## Caenorhabditis elegans Sulfhydryl oxidase (CELE_F56C11.3)

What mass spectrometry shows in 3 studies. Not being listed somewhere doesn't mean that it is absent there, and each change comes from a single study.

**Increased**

whole L1 larvae of Caenorhabditis elegans lin-52(n771) mutants; UV-B (60 mJ/cm2, 6 h) vs mock treatment: 1.5x (n=5)
soluble fraction of lysate from non-synchronized hsp-17 deletion Caenorhabditis elegans heated at 37 °C; added Sip1 vs no added chaperone: 1.6x (n=4)
whole adult C. elegans worms; day 5 vs day 1 of adulthood, wild type: 3.1x (n=4)